**tRNA(Met) cytidine acetate ligase (tmcAL), Bacillus subtilis**

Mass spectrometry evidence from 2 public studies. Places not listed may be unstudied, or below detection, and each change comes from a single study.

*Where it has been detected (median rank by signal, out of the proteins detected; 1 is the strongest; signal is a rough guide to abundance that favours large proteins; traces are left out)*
• cultured cells  rank 860 of 1600 (1 study)
• pellicle biofilm  rank 1700 of 2500 (1 study)

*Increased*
• pellicle biofilm of Bacillus subtilis NCIB 3610 | 20 h vs 8 h of biofilm growth | 2.6× (n=3)
• pellicle biofilm of Bacillus subtilis NCIB 3610 | 32 h vs 8 h of biofilm growth | 2.3× (n=3)